Arabidopsis thaliana At4g31210 – DNA topoisomerase

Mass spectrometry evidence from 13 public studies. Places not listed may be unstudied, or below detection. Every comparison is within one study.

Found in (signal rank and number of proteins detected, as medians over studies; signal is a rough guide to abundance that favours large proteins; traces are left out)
  whole plant [rank 2700 of 6500 (3 studies, 1400 to 5700)]
  seedling [rank 2700 of 6100 (3 studies, 1200 to 3300)]
  leaf [rank 3000 of 4300 (1 study)]

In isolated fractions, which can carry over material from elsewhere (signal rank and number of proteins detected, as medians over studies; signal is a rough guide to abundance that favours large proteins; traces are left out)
  leaf, cell wall [rank 350 of 2300 (1 study)]

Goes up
  imbibed (48 h) vs after-ripened seeds, monosomal fraction — seeds of Arabidopsis thaliana accession Col-0 — 3.9x (n=3)
  clpc1 mutant vs wild type — seedlings of Arabidopsis thaliana Col-0 — 2x (n=3)

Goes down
  cycloheximide (24 h) vs no cycloheximide (24 h), wild type — 15-day-old Arabidopsis thaliana Col-0 seedlings grown on MS agar with 1% sucrose — 1.8x (n=5)
  carbon starvation vs control with carbon — Arabidopsis thaliana Col-0 plants — 3.2x (n=4)
  nitrogen starvation vs control with nitrogen, in atg5 knockout — Arabidopsis thaliana plants — 2x (n=4)
  nitrogen starvation vs control with nitrogen, in atg7 knockout — Arabidopsis thaliana plants — 2x (n=4)

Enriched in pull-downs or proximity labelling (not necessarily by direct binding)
  mtIF3-HA pull-down vs wild-type control pull-down — anti-HA pull-downs from mitochondria purified from Arabidopsis thaliana — 17x (n=2)
  ACINUS-VENUS-TurboID pull-down vs YFP-TurboID control pull-down — anti-GFP pull-downs from total extracts of 10-day-old Arabidopsis thaliana seedlings — 2.7x (n=3)
  ACINUS-VENUS-TurboID pull-down vs YFP-TurboID control pull-down — anti-GFP pull-downs from nucleus-enriched extracts of 10-day-old Arabidopsis thaliana seedlings — quantified only in ACINUS bait (n=3)